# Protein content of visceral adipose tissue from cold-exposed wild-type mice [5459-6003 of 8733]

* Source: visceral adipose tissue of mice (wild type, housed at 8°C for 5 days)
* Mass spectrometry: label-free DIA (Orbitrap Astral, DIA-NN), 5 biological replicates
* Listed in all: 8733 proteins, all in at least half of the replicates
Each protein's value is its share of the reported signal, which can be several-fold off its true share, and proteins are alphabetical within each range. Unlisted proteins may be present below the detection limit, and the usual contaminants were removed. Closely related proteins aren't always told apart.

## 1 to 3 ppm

| Gene | Name |
| --- | --- |
| Aadac | Arylacetamide deacetylase |
| Aar2 | Protein AAR2 homolog |
| Abcc9 | ATP-binding cassette sub-family C member 9 |
| Abcg1 | ATP-binding cassette sub-family G member 1 |
| Acot1 | Acyl-coenzyme A thioesterase 1 |
| Acsm1 | Acyl-coenzyme A synthetase ACSM1, mitochondrial |
| Adarb1 | Double-stranded RNA-specific editase 1 |
| Adcy4 | Adenylate cyclase type 4 |
| Adcy9 | Adenylate cyclase type 9 |
| Adgrl4 | Adhesion G protein-coupled receptor L4 |
| Afap1l2 | Actin filament-associated protein 1-like 2 |
| Ago3 | Protein argonaute-3 |
| Agtpbp1 | Cytosolic carboxypeptidase 1 |
| Agxt | Alanine--glyoxylate aminotransferase |
| Akap7 | A-kinase anchor protein 7 isoform gamma |
| Akap8 | A-kinase anchor protein 8 |
| Akt1s1 | Proline-rich AKT1 substrate 1 |
| Alg14 | UDP-N-acetylglucosamine transferase subunit ALG14 |
| Alkbh8 | tRNA (carboxymethyluridine(34)-5-O)-methyltransferase ALKBH8 |
| Alpl | Alkaline phosphatase, tissue-nonspecific isozyme |
| Ang | Angiogenin |
| Angel2 | Protein angel homolog 2 |
| Ankzf1 | tRNA endonuclease ANKZF1 |
| Apod | Apolipoprotein D |
| Arhgap10 | Rho GTPase-activating protein 10 |
| Arhgap15 | Rho GTPase-activating protein 15 |
| Arhgap6 | Rho GTPase-activating protein 6 |
| Arhgef28 | Rho guanine nucleotide exchange factor 28 |
| Arid1b | AT-rich interactive domain-containing protein 1B |
| Armcx3 | Armadillo repeat-containing X-linked protein 3 |
| Atg2a | Autophagy-related protein 2 homolog A |
| Atp1a3 | Sodium/potassium-transporting ATPase subunit alpha-3 |
| Atp2c1 | Calcium-transporting ATPase type 2C member 1 |
| Atp6v0a2 | V-type proton ATPase 116 kDa subunit a 2 |
| Atp6v1f | V-type proton ATPase subunit F |
| Atpsckmt | ATP synthase subunit C lysine N-methyltransferase |
| Avl9 | Late secretory pathway protein AVL9 homolog |
| B3galt6 | Beta-1,3-galactosyltransferase 6 |
| Bag2 | BAG family molecular chaperone regulator 2 |
| Bcl10 | B-cell lymphoma/leukemia 10 |
| Bdh1 | D-beta-hydroxybutyrate dehydrogenase, mitochondrial |
| Birc2 | Baculoviral IAP repeat-containing protein 2 |
| Bloc1s4 | Biogenesis of lysosome-related organelles complex 1 subunit 4 |
| Bnip2 | BCL2/adenovirus E1B 19 kDa protein-interacting protein 2 |
| Boc | Brother of CDO |
| Bod1l | Biorientation of chromosomes in cell division protein 1-like 1 |
| Borcs6 | BLOC-1-related complex subunit 6 |
| Brd2 | Bromodomain-containing protein 2 |
| Bst1 | ADP-ribosyl cyclase/cyclic ADP-ribose hydrolase 2 |
| Btbd1 | BTB/POZ domain-containing protein 1 |
| C1qtnf3 | Complement C1q tumor necrosis factor-related protein 3 |
| C1qtnf7 | Complement C1q tumor necrosis factor-related protein 7 |
| C1rl | Complement C1r subcomponent-like protein |
| C2cd2 | C2 domain-containing protein 2 |
| Cadm4 | Cell adhesion molecule 4 |
| Cand2 | Cullin-associated NEDD8-dissociated protein 2 |
| Cant1 | Soluble calcium-activated nucleotidase 1 |
| Casp12 | Caspase-12 |
| Castor1 | Cytosolic arginine sensor for mTORC1 subunit 1 |
| Castor2 | Cytosolic arginine sensor for mTORC1 subunit 2 |
| Ccdc28b | Coiled-coil domain-containing protein 28B |
| Ccnt1 | Cyclin-T1 |
| Cd99 | CD99 antigen |
| Cdc37l1 | Hsp90 co-chaperone Cdc37-like 1 |
| Cdip1 | Cell death-inducing p53-target protein 1 |
| Cdk1 | Cyclin-dependent kinase 1 |
| Cdk16 | Cyclin-dependent kinase 16 |
| Cdk7 | Cyclin-dependent kinase 7 |
| Cdk9 | Cyclin-dependent kinase 9 |
| Cdkn1b | Cyclin-dependent kinase inhibitor 1B |
| Cdkn2c | Cyclin-dependent kinase 4 inhibitor C |
| Cebpb | CCAAT/enhancer-binding protein beta |
| Cebpzos | Protein CEBPZOS |
| Cela1 | Chymotrypsin-like elastase family member 1 |
| Cemip2 | Cell surface hyaluronidase |
| Cep350 | Centrosome-associated protein 350 |
| Cercam | Inactive glycosyltransferase 25 family member 3 |
| Ces3b | Carboxylesterase 3B |
| Cetn2 | Centrin-2 |
| Cfap20 | Cilia- and flagella-associated protein 20 |
| Cgrrf1 | Cell growth regulator with RING finger domain protein 1 |
| Chd8 | Chromodomain-helicase-DNA-binding protein 8 |
| Cherp | Calcium homeostasis endoplasmic reticulum protein |
| Ciao2a | Cytosolic iron-sulfur assembly component 2A |
| Ciao2b | Cytosolic iron-sulfur assembly component 2B |
| Cilp | Cartilage intermediate layer protein 1 |
| Clmp | CXADR-like membrane protein |
| Clp1 | Polyribonucleotide 5'-hydroxyl-kinase Clp1 |
| Cma1 | Chymase |
| Cnot11 | CCR4-NOT transcription complex subunit 11 |
| Col28a1 | Collagen alpha-1(XXVIII) chain |
| Cops7b | COP9 signalosome complex subunit 7b |
| Coq8b | Atypical kinase COQ8B, mitochondrial |
| Cox17 | Cytochrome c oxidase copper chaperone |
| Cox18 | Cytochrome c oxidase assembly protein COX18, mitochondrial |
| Cpeb4 | Cytoplasmic polyadenylation element-binding protein 4 |
| Cpox | Oxygen-dependent coproporphyrinogen-III oxidase, mitochondrial |
| Creb1 | Cyclic AMP-responsive element-binding protein 1 |
| Csf2ra | Granulocyte-macrophage colony-stimulating factor receptor subunit alpha |
| Csnk1d | Casein kinase I isoform delta |
| Csnk1g1 | Casein kinase I isoform gamma-1 |
| Cstf3 | Cleavage stimulation factor subunit 3 |
| Ctcf | Transcriptional repressor CTCF |
| Ctdsp1 | Carboxy-terminal domain RNA polymerase II polypeptide A small phosphatase 1 |
| Ctif | CBP80/20-dependent translation initiation factor |
| Ctnna2 | Catenin alpha-2 |
| Ctrb1 | Chymotrypsinogen B |
| Ctu2 | Cytoplasmic tRNA 2-thiolation protein 2 |
| Cwc27 | Spliceosome-associated protein CWC27 homolog |
| Cyp2d10 | Cytochrome P450 2D10 |
| Cyp2d9 | Cytochrome P450 2D9 |
| Cyp2f2 | Cytochrome P450 2F2 |
| Cyth3 | Cytohesin-3 |
| D2hgdh | D-2-hydroxyglutarate dehydrogenase, mitochondrial |
| D3Ertd751e | UPF0462 protein C4orf33 homolog |
| Dapk2 | Death-associated protein kinase 2 |
| Dcaf1 | DDB1- and CUL4-associated factor 1 |
| Dcaf5 | DDB1- and CUL4-associated factor 5 |
| Dcaf6 | DDB1- and CUL4-associated factor 6 |
| Dcun1d3 | DCN1-like protein 3 |
| Ddx20 | Probable ATP-dependent RNA helicase DDX20 |
| Def6 | Differentially expressed in FDCP 6 |
| Dgkz | Diacylglycerol kinase zeta |
| Dhps | Deoxyhypusine synthase |
| Dido1 | Death-inducer obliterator 1 |
| Dipk1a | Divergent protein kinase domain 1A |
| Dipk2a | Divergent protein kinase domain 2A |
| Dmap1 | DNA methyltransferase 1-associated protein 1 |
| Dnaaf10 | Dynein axonemal assembly factor 10 |
| Dnaaf5 | Dynein axonemal assembly factor 5 |
| Dnajc28 | DnaJ homolog subfamily C member 28 |
| Dnajc9 | DnaJ homolog subfamily C member 9 |
| Dnttip1 | Deoxynucleotidyltransferase terminal-interacting protein 1 |
| Dock5 | Dedicator of cytokinesis protein 5 |
| Dph1 | 2-(3-amino-3-carboxypropyl)histidine synthase subunit 1 |
| Dph7 | Diphthine methyltransferase |
| Dpysl5 | Dihydropyrimidinase-related protein 5 |
| Dusp19 | Dual specificity protein phosphatase 19 |
| Dusp22 | Dual specificity protein phosphatase 22 |
| Edem3 | ER degradation-enhancing alpha-mannosidase-like protein 3 |
| Eeig2 | EEIG family member 2 |
| Eif2ak3 | Eukaryotic translation initiation factor 2-alpha kinase 3 |
| Eif2b4 | Translation initiation factor eIF2B subunit delta |
| Eif4e2 | Eukaryotic translation initiation factor 4E type 2 |
| Eif4enif1 | Eukaryotic translation initiation factor 4E transporter |
| Elp6 | Elongator complex protein 6 |
| Enpp2 | Autotaxin |
| Enpp5 | Ectonucleotide pyrophosphatase/phosphodiesterase family member 5 |
| Epg5 | Ectopic P granules protein 5 homolog |
| Erh | Enhancer of rudimentary homolog |
| Exosc1 | Exosome complex component CSL4 |
| Fam20c | Extracellular serine/threonine protein kinase FAM20C |
| Fastkd2 | FAST kinase domain-containing protein 2, mitochondrial |
| Fbln7 | Fibulin-7 |
| Fbxl15 | F-box/LRR-repeat protein 15 |
| Fbxo30 | F-box only protein 30 |
| Fbxo42 | F-box only protein 42 |
| Fbxw8 | F-box/WD repeat-containing protein 8 |
| Ferry3 | FERRY endosomal RAB5 effector complex subunit 3 |
| Fgfr1 | Fibroblast growth factor receptor 1 |
| Fhip1b | FHF complex subunit HOOK-interacting protein 1B |
| Flcn | Folliculin |
| Fli1 | Friend leukemia integration 1 transcription factor |
| Fn3k | Fructosamine-3-kinase |
| Frg1 | Protein FRG1 |
| FRRS1 | Ferric-chelate reductase 1 |
| Fuom | Fucose mutarotase |
| Fyb1 | FYN-binding protein 1 |
| Gab1 | GRB2-associated-binding protein 1 |
| Galnt1 | Polypeptide N-acetylgalactosaminyltransferase 1 |
| Gas6 | Growth arrest-specific protein 6 |
| Gatad2a | Transcriptional repressor p66 alpha |
| Gckr | Glucokinase regulatory protein |
| Gigyf1 | GRB10-interacting GYF protein 1 |
| Gimap9 | GTPase IMAP family member 9 |
| Gja1 | Gap junction alpha-1 protein |
| Glrx2 | Glutaredoxin-2, mitochondrial |
| Gm4952 | Glycine N-acyltransferase-like protein |
| Gnb5 | Guanine nucleotide-binding protein subunit beta-5 |
| Gng11 | Guanine nucleotide-binding protein G(I)/G(S)/G(O) subunit gamma-11 |
| Golph3l | Golgi phosphoprotein 3-like |
| Gp1ba | Platelet glycoprotein Ib alpha chain |
| Gpn1 | GPN-loop GTPase 1 |
| Gpr108 | Protein GPR108 |
| Gpr89 | Golgi pH regulator |
| Gstm6 | Glutathione S-transferase Mu 6 |
| Gtf2h2 | General transcription factor IIH subunit 2 |
| Gtf3c1 | General transcription factor 3C polypeptide 1 |
| Gtf3c2 | General transcription factor 3C polypeptide 2 |
| Gxylt1 | Glucoside xylosyltransferase 1 |
| Gypc | Glycophorin-C |
| H2-DMb1 | Class II histocompatibility antigen, M beta 1 chain |
| H2-Q7 | H-2 class I histocompatibility antigen, Q7 alpha chain |
| Habp4 | Intracellular hyaluronan-binding protein 4 |
| Hapln3 | Hyaluronan and proteoglycan link protein 3 |
| Hax1 | HCLS1-associated protein X-1 |
| Hcar2 | Hydroxycarboxylic acid receptor 2 |
| Hdac5 | Histone deacetylase 5 |
| Hddc2 | 5'-deoxynucleotidase HDDC2 |
| Heatr5b | HEAT repeat-containing protein 5B |
| Helz2 | 3'-5' exoribonuclease HELZ2 |
| Hif1an | Hypoxia-inducible factor 1-alpha inhibitor |
| Hip1r | Huntingtin-interacting protein 1-related protein |
| Hpdl | 4-hydroxyphenylpyruvate dioxygenase-like protein |
| Hps1 | BLOC-3 complex member HPS1 |
| Hps3 | BLOC-2 complex member HPS3 |
| Hspb7 | Heat shock protein beta-7 |
| Htra1 | Serine protease HTRA1 |
| Htra3 | Serine protease HTRA3 |
| Ibtk | Inhibitor of Bruton tyrosine kinase |
| Icmt | Protein-S-isoprenylcysteine O-methyltransferase |
| Igfbp6 | Insulin-like growth factor-binding protein 6 |
| Imp4 | U3 small nucleolar ribonucleoprotein protein IMP4 |
| Inpp4b | Type II inositol 3,4-bisphosphate 4-phosphatase |
| Ints1 | Integrator complex subunit 1 |
| Ints8 | Integrator complex subunit 8 |
| Irak3 | Interleukin-1 receptor-associated kinase 3 |
| Irf2bp2 | Interferon regulatory factor 2-binding protein 2 |
| Irf9 | Interferon regulatory factor 9 |
| Irs2 | Insulin receptor substrate 2 |
| Isg20l2 | Interferon-stimulated 20 kDa exonuclease-like 2 |
| Islr | Immunoglobulin superfamily containing leucine-rich repeat protein |
| Itga9 | Integrin alpha-9 |
| Itm2c | Integral membrane protein 2C |
| Jak2 | Tyrosine-protein kinase JAK2 |
| Jmjd7 | Bifunctional peptidase and (3S)-lysyl hydroxylase Jmjd7 |
| Jund | Transcription factor JunD |
| Kat7 | Histone acetyltransferase KAT7 |
| Khdc4 | KH homology domain-containing protein 4 |
| Kif16b | Kinesin-like protein KIF16B |
| Klhdc2 | Kelch domain-containing protein 2 |
| Kntc1 | Kinetochore-associated protein 1 |
| Kpna2 | Importin subunit alpha-1 |
| Las1l | Ribosomal biogenesis protein LAS1L |
| Lcn2 | Neutrophil gelatinase-associated lipocalin |
| Leo1 | RNA polymerase-associated protein LEO1 |
| Lin7a | Protein lin-7 homolog A |
| Lmtk2 | Serine/threonine-protein kinase LMTK2 |
| Lox | Protein-lysine 6-oxidase |
| Lpar6 | Lysophosphatidic acid receptor 6 |
| Lpcat1 | Lysophosphatidylcholine acyltransferase 1 |
| Lrp6 | Low-density lipoprotein receptor-related protein 6 |
| Lrrk2 | Leucine-rich repeat serine/threonine-protein kinase 2 |
| LRWD1 | Leucine-rich repeat and WD repeat-containing protein 1 |
| Lsm1 | U6 snRNA-associated Sm-like protein LSm1 |
| Lsm3 | U6 snRNA-associated Sm-like protein LSm3 |
| Lyar | Cell growth-regulating nucleolar protein |
| Lyrm2 | LYR motif-containing protein 2 |
| Madd | MAP kinase-activating death domain protein |
| Maged1 | Melanoma-associated antigen D1 |
| Map3k7 | Mitogen-activated protein kinase kinase kinase 7 |
| Map4k5 | Mitogen-activated protein kinase kinase kinase kinase 5 |
| Map7 | Ensconsin |
| Mapkbp1 | Mitogen-activated protein kinase-binding protein 1 |
| Matn2 | Matrilin-2 |
| Mbd2 | Methyl-CpG-binding domain protein 2 |
| Mbd3 | Methyl-CpG-binding domain protein 3 |
| Mcm3ap | Germinal-center associated nuclear protein |
| Meak7 | MTOR-associated protein MEAK7 |
| Med24 | Mediator of RNA polymerase II transcription subunit 24 |
| Medag | Mesenteric estrogen-dependent adipogenesis protein |
| Mertk | Tyrosine-protein kinase Mer |
| Mettl1 | tRNA (guanine-N(7)-)-methyltransferase |
| Mettl3 | N(6)-adenosine-methyltransferase catalytic subunit METTL3 |
| Mfsd1 | Lysosomal dipeptide transporter MFSD1 |
| Mfsd12 | Major facilitator superfamily domain-containing protein 12 |
| Micall2 | MICAL-like protein 2 |
| Mid1 | E3 ubiquitin-protein ligase Midline-1 |
| Mindy3 | Ubiquitin carboxyl-terminal hydrolase MINDY-3 |
| Mitd1 | MIT domain-containing protein 1 |
| Mon1b | Vacuolar fusion protein MON1 homolog B |
| Mpv17l2 | Mpv17-like protein 2 |
| Mre11 | Double-strand break repair protein MRE11 |
| Mrpl50 | Large ribosomal subunit protein mL50 |
| Mrpl51 | Large ribosomal subunit protein mL51 |
| Mrps18c | Small ribosomal subunit protein bS18m |
| Msh2 | DNA mismatch repair protein Msh2 |
| Msh6 | DNA mismatch repair protein Msh6 |
| Mta3 | Metastasis-associated protein MTA3 |
| Mto1 | 5-taurinomethyluridine-[tRNA] synthase subunit MTO1, mitochondrial |
| Mtrfr | Mitochondrial translation release factor in rescue |
| Mtrr | Methionine synthase reductase |
| Mul1 | Mitochondrial ubiquitin ligase activator of NFKB 1 |
| Mustn1 | Musculoskeletal embryonic nuclear protein 1 |
| Mybpc2 | Myosin-binding protein C, fast-type |
| N4bp2l2 | NEDD4-binding protein 2-like 2 |
| Nab1 | NGFI-A-binding protein 1 |
| Nab2 | NGFI-A-binding protein 2 |
| Naip2 | Baculoviral IAP repeat-containing protein 1b |
| Nanp | N-acylneuraminate-9-phosphatase |
| Napsa | Napsin-A |
| Nat8f2 | N-acetyltransferase family 8 member 2 |
| Nat9 | Alpha/beta-tubulin-N-acetyltransferase 9 |
| Nbeal2 | Neurobeachin-like protein 2 |
| Ncald | Neurocalcin-delta |
| Nck2 | Cytoplasmic protein NCK2 |
| Nckipsd | NCK-interacting protein with SH3 domain |
| Ndufa4l2 | NADH dehydrogenase [ubiquinone] 1 alpha subcomplex subunit 4-like 2 |
| Ndufaf8 | NADH dehydrogenase [ubiquinone] 1 alpha subcomplex assembly factor 8 |
| Nedd1 | Protein NEDD1 |
| Nefl | Neurofilament light polypeptide |
| Nek6 | Serine/threonine-protein kinase Nek6 |
| Nemp1 | Nuclear envelope integral membrane protein 1 |
| Nf2 | Merlin |
| Nfatc1 | Nuclear factor of activated T-cells, cytoplasmic 1 |
| Nfatc2 | Nuclear factor of activated T-cells, cytoplasmic 2 |
| Nipbl | Nipped-B-like protein |
| Noa1 | Nitric oxide-associated protein 1 |
| Nova2 | RNA-binding protein Nova-2 |
| Npdc1 | Neural proliferation differentiation and control protein 1 |
| Nrp2 | Neuropilin-2 |
| Nt5dc1 | 5'-nucleotidase domain-containing protein 1 |
| Nt5e | 5'-nucleotidase |
| Ntmt1 | N-terminal Xaa-Pro-Lys N-methyltransferase 1 |
| Nudt8 | Mitochondrial coenzyme A diphosphatase NUDT8 |
| Nvl | Nuclear valosin-containing protein-like |
| Nxn | Nucleoredoxin |
| Oasl1 | 2'-5'-oligoadenylate synthase-like protein 1 |
| Olfml3 | Olfactomedin-like protein 3 |
| Orc4 | Origin recognition complex subunit 4 |
| Otulin | Ubiquitin thioesterase otulin |
| P01647 | Ig kappa chain V-V region HP 124E1 |
| P33monox | Putative monooxygenase p33MONOX |
| Pacsin3 | Protein kinase C and casein kinase II substrate protein 3 |
| Pank2 | Pantothenate kinase 2, mitochondrial |
| Parp10 | Protein mono-ADP-ribosyltransferase PARP10 |
| Pawr | PRKC apoptosis WT1 regulator protein |
| Pbld2 | Phenazine biosynthesis-like domain-containing protein 2 |
| Pbrm1 | Protein polybromo-1 |
| Pcbp3 | Poly(rC)-binding protein 3 |
| Pde4d | 3',5'-cyclic-AMP phosphodiesterase 4D |
| Pdxp | Chronophin |
| Peds1 | Plasmanylethanolamine desaturase 1 |
| Pet100 | Protein PET100 homolog, mitochondrial |
| Pex19 | Peroxisomal biogenesis factor 19 |
| Pfdn1 | Prefoldin subunit 1 |
| Piezo1 | Piezo-type mechanosensitive ion channel component 1 |
| Pik3cg | Phosphatidylinositol 4,5-bisphosphate 3-kinase catalytic subunit gamma isoform |
| Pkhd1l1 | Fibrocystin-L |
| Plcl1 | Inactive phospholipase C-like protein 1 |
| Plpp6 | Polyisoprenoid diphosphate/phosphate phosphohydrolase PLPP6 |
| Pmm1 | Phosphomannomutase 1 |
| Pno1 | RNA-binding protein PNO1 |
| Poglut2 | Protein O-glucosyltransferase 2 |
| Pola1 | DNA polymerase alpha catalytic subunit |
| Pold1 | DNA polymerase delta catalytic subunit |
| Polr2l | DNA-directed RNA polymerases I, II, and III subunit RPABC5 |
| Polr3h | DNA-directed RNA polymerase III subunit RPC8 |
| Pomt2 | Protein O-mannosyl-transferase 2 |
| Pou2f1 | POU domain, class 2, transcription factor 1 |
| Ppie | Peptidyl-prolyl cis-trans isomerase E |
| Ppil2 | RING-type E3 ubiquitin-protein ligase PPIL2 |
| Ppil4 | Peptidyl-prolyl cis-trans isomerase-like 4 |
| Ppp1r10 | Serine/threonine-protein phosphatase 1 regulatory subunit 10 |
| Ppp1r14b | Protein phosphatase 1 regulatory subunit 14B |
| Ppp1r8 | Nuclear inhibitor of protein phosphatase 1 |
| Ppp6r2 | Serine/threonine-protein phosphatase 6 regulatory subunit 2 |
| Prepl | Prolyl endopeptidase-like |
| Prkce | Protein kinase C epsilon type |
| Prkch | Protein kinase C eta type |
| Prkd1 | Serine/threonine-protein kinase D1 |
| Prkd2 | Serine/threonine-protein kinase D2 |
| Prmt7 | Protein arginine N-methyltransferase 7 |
| Prpf4 | U4/U6 small nuclear ribonucleoprotein Prp4 |
| Prph | Peripherin |
| Prr12 | Proline-rich protein 12 |
| Prr14 | Proline-rich protein 14 |
| Ptbp2 | Polypyrimidine tract-binding protein 2 |
| Ptdss1 | Phosphatidylserine synthase 1 |
| Ptpn14 | Tyrosine-protein phosphatase non-receptor type 14 |
| Ptprf | Receptor-type tyrosine-protein phosphatase F |
| Pum2 | Pumilio homolog 2 |
| Pum3 | Pumilio homolog 3 |
| Pus7 | Pseudouridylate synthase 7 homolog |
| Q0VG49 | Uncharacterized protein C15orf61 homolog |
| Q8R092 | Protein C1orf43 homolog |
| Qrich1 | Transcriptional regulator QRICH1 |
| Qrsl1 | Glutamyl-tRNA(Gln) amidotransferase subunit A, mitochondrial |
| R3hcc1l | Coiled-coil domain-containing protein R3HCC1L |
| Rab6b | Ras-related protein Rab-6B |
| Rab7b | Ras-related protein Rab-7b |
| Rabepk | Rab9 effector protein with kelch motifs |
| Rabgap1l | Rab GTPase-activating protein 1-like |
| Rabl3 | Rab-like protein 3 |
| Radil | Ras-associating and dilute domain-containing protein |
| Ralbp1 | RalA-binding protein 1 |
| Rapgef2 | Rap guanine nucleotide exchange factor 2 |
| Rbck1 | RanBP-type and C3HC4-type zinc finger-containing protein 1 |
| Rbl2 | Retinoblastoma-like protein 2 |
| Rbm10 | RNA-binding protein 10 |
| Rbm12 | RNA-binding protein 12 |
| Rbm7 | RNA-binding protein 7 |
| Rbpms2 | RNA-binding protein with multiple splicing 2 |
| Rcsd1 | CapZ-interacting protein |
| Rgs3 | Regulator of G-protein signaling 3 |
| Rhoq | Rho-related GTP-binding protein RhoQ |
| Rilpl1 | RILP-like protein 1 |
| Rmnd5a | E3 ubiquitin-protein ligase RMND5A |
| Rnaset2a/Rnaset2b | Ribonuclease T2-A |
| Rnd3 | Rho-related GTP-binding protein RhoE |
| Rnf20 | E3 ubiquitin-protein ligase BRE1A |
| Ror1 | Inactive tyrosine-protein kinase transmembrane receptor ROR1 |
| Rsl1d1 | Ribosomal L1 domain-containing protein 1 |
| Rtf1 | RNA polymerase-associated protein RTF1 homolog |
| Rtn1 | Reticulon-1 |
| Rwdd1 | RWD domain-containing protein 1 |
| S1pr1 | Sphingosine 1-phosphate receptor 1 |
| Saal1 | Protein SAAL1 |
| Saysd1 | SAYSvFN domain-containing protein 1 |
| Scaf8 | SR-related and CTD-associated factor 8 |
| Scin | Scinderin |
| Sdhaf1 | Succinate dehydrogenase assembly factor 1, mitochondrial |
| Sec22a | Vesicle-trafficking protein SEC22a |
| Selenok | Selenoprotein K |
| Selenow | Selenoprotein W |
| Serf2 | Small EDRK-rich factor 2 |
| Sfrp1 | Secreted frizzled-related protein 1 |
| Sfswap | Splicing factor, suppressor of white-apricot homolog |
| Sft2d2 | Vesicle transport protein SFT2B |
| Sh2b1 | SH2B adapter protein 1 |
| Sh3bp1 | SH3 domain-binding protein 1 |
| Sin3b | Paired amphipathic helix protein Sin3b |
| Sirt3 | NAD-dependent protein deacetylase sirtuin-3 |
| Slain2 | SLAIN motif-containing protein 2 |
| Slc16a7 | Monocarboxylate transporter 2 |
| Slc1a4 | Neutral amino acid transporter A |
| Slc25a15 | Mitochondrial ornithine transporter 1 |
| Slc25a33 | Solute carrier family 25 member 33 |
| Slc25a45 | Solute carrier family 25 member 45 |
| Slc26a11 | Sodium-independent sulfate anion transporter |
| Slc27a3 | Long-chain fatty acid transport protein 3 |
| Slc27a5 | Long-chain fatty acid transport protein 5 |
| Slc28a2 | Sodium/nucleoside cotransporter 2 |
| Slc2a1 | Solute carrier family 2, facilitated glucose transporter member 1 |
| Slc30a6 | Zinc transporter 6 |
| Slc38a10 | Solute carrier family 38 member 10 |
| Slc39a11 | Zinc transporter ZIP11 |
| Slc39a8 | Metal cation symporter ZIP8 |
| Slc49a4 | Solute carrier family 49 member 4 |
| Slc7a8 | Large neutral amino acids transporter small subunit 2 |
| Slc8a1 | Sodium/calcium exchanger 1 |
| Smarcc1 | SWI/SNF complex subunit SMARCC1 |
| Smg7 | Nonsense-mediated mRNA decay factor SMG7 |
| Smg8 | Nonsense-mediated mRNA decay factor SMG8 |
| Smim20 | Small integral membrane protein 20 |
| Smim8 | Small integral membrane protein 8 |
| Smug1 | Single-strand selective monofunctional uracil DNA glycosylase |
| Snip1 | Smad nuclear-interacting protein 1 |
| Snrk | SNF-related serine/threonine-protein kinase |
| Snx21 | Sorting nexin-21 |
| Sp110 | Sp110 nuclear body protein |
| Spats2 | Spermatogenesis-associated serine-rich protein 2 |
| Sptlc2 | Serine palmitoyltransferase 2 |
| Srf | Serum response factor |
| Srpk2 | SRSF protein kinase 2 |
| Stard10 | START domain-containing protein 10 |
| Stim2 | Stromal interaction molecule 2 |
| Stk11ip | Serine/threonine-protein kinase 11-interacting protein |
| Stk16 | Serine/threonine-protein kinase 16 |
| Stk4 | Serine/threonine-protein kinase 4 |
| Stn1 | CST complex subunit STN1 |
| Strbp | Spermatid perinuclear RNA-binding protein |
| Synrg | Synergin gamma |
| Tanc2 | Protein TANC2 |
| Tbc1d1 | TBC1 domain family member 1 |
| Tbc1d10b | TBC1 domain family member 10B |
| Tbc1d23 | TBC1 domain family member 23 |
| Tbc1d7 | TBC1 domain family member 7 |
| Tbl3 | Transducin beta-like protein 3 |
| Tcaf1 | TRPM8 channel-associated factor 1 |
| Tdrd3 | Tudor domain-containing protein 3 |
| Tex10 | Testis-expressed protein 10 |
| Tgfbr2 | TGF-beta receptor type-2 |
| Them4 | Acyl-coenzyme A thioesterase THEM4 |
| Themis2 | Protein THEMIS2 |
| Thumpd2 | U6 snRNA (guanine-N(2))-methyltransferase THUMPD2 |
| Timm8a1 | Mitochondrial import inner membrane translocase subunit Tim8 A |
| Tk2 | Thymidine kinase 2, mitochondrial |
| Tlr2 | Toll-like receptor 2 |
| Tm7sf3 | Transmembrane 7 superfamily member 3 |
| Tma16 | Translation machinery-associated protein 16 |
| Tmed8 | Protein TMED8 |
| Tmem106b | Transmembrane protein 106B |
| Tmem214 | Transmembrane protein 214 |
| Tmem63b | Mechanosensitive cation channel TMEM63B |
| Tmem88 | Transmembrane protein 88 |
| Tnrc6b | Trinucleotide repeat-containing gene 6B protein |
| Toe1 | Target of EGR1 protein 1 |
| Tom1l1 | TOM1-like protein 1 |
| Tor2a | Torsin-2A |
| Tpk1 | Thiamine pyrophosphokinase 1 |
| Trmt5 | tRNA (guanine(37)-N(1))-methyltransferase |
| Trpm7 | Transient receptor potential cation channel subfamily M member 7 |
| Tsc1 | Hamartin |
| Tshr | Thyrotropin receptor |
| Tspan18 | Tetraspanin-18 |
| Tsr1 | Pre-rRNA-processing protein TSR1 homolog |
| Tstd3 | Thiosulfate sulfurtransferase/rhodanese-like domain-containing protein 3 |
| Ttc19 | Tetratricopeptide repeat protein 19, mitochondrial |
| Ttc5 | Tetratricopeptide repeat protein 5 |
| Ttpa | Alpha-tocopherol transfer protein |
| Ttpal | Alpha-tocopherol transfer protein-like |
| Twsg1 | Twisted gastrulation protein homolog 1 |
| Txlng | Gamma-taxilin |
| Txndc15 | Thioredoxin domain-containing protein 15 |
| Tyk2 | Non-receptor tyrosine-protein kinase TYK2 |
| Tysnd1 | Peroxisomal leader peptide-processing protease |
| Ubac1 | Ubiquitin-associated domain-containing protein 1 |
| Ube2e2 | Ubiquitin-conjugating enzyme E2 E2 |
| Ubp1 | Upstream-binding protein 1 |
| Ugt3a2 | UDP-glucuronosyltransferase 3A2 |
| Unk | RING finger protein unkempt homolog |
| Uprt | Uracil phosphoribosyltransferase homolog |
| Uqcc3 | Ubiquinol-cytochrome-c reductase complex assembly factor 3 |
| Uqcc5 | Ubiquinol-cytochrome c reductase complex assembly factor 5 |
| Uri1 | Unconventional prefoldin RPB5 interactor |
| Ushbp1 | Harmonin-binding protein USHBP1 |
| Usp16 | Ubiquitin carboxyl-terminal hydrolase 16 |
| Usp3 | Ubiquitin carboxyl-terminal hydrolase 3 |
| Utp3 | Something about silencing protein 10 |
| Utp4 | U3 small nucleolar RNA-associated protein 4 homolog |
| Utp6 | U3 small nucleolar RNA-associated protein 6 homolog |
| Vasn | Vasorin |
| Vrk2 | Serine/threonine-protein kinase VRK2 |
| Wdr43 | WD repeat-containing protein 43 |
| Wdr55 | WD repeat-containing protein 55 |
| Wwc2 | Protein WWC2 |
| Wwp1 | NEDD4-like E3 ubiquitin-protein ligase WWP1 |
| Xxylt1 | Xyloside xylosyltransferase 1 |
| Xylt2 | Xylosyltransferase 2 |
| Yipf1 | Protein YIPF1 |
| Yrdc | Threonylcarbamoyl-AMP synthase |
| Zbtb20 | Zinc finger and BTB domain-containing protein 20 |
| Zc3h11a | Zinc finger CCCH domain-containing protein 11A |
| Zdhhc13 | Palmitoyltransferase ZDHHC13 |
| Zdhhc6 | Palmitoyltransferase ZDHHC6 |
| Zer1 | Protein zer-1 homolog |
| Zfand1 | AN1-type zinc finger protein 1 |
| Zfand6 | AN1-type zinc finger protein 6 |
| Zmiz1 | Zinc finger MIZ domain-containing protein 1 |
| Znf143 | Zinc finger protein 143 |
| Znf512 | Zinc finger protein 512 |
| Znf593 | Zinc finger protein 593 |
| Znf598 | E3 ubiquitin-protein ligase ZNF598 |
| Zranb2 | Zinc finger Ran-binding domain-containing protein 2 |